# Gallus gallus PUS3, Pseudouridine synthase 3

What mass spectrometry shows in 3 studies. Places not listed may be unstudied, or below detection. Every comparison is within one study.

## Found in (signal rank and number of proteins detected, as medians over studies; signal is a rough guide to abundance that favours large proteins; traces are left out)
- DT40 cells | rank 2500 of 5100 (2 studies, 2200 to 2800)
- midbrain | rank 3300 of 5800 (1 study)

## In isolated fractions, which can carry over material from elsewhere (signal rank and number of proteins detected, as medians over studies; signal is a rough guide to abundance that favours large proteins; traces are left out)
- DT40 cells, chromatin | rank 760 of 4200 (1 study)